Felis catus LARS1, leucine--tRNA ligase

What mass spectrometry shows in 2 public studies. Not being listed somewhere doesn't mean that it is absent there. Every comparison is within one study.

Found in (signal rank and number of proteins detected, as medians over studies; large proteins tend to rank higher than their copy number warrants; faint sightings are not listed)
  renal cortex — rank 1200 of 2600 (1 study)
  oocytes — rank 1600 of 3200 (1 study)
  renal medulla — rank 1700 of 2400 (1 study)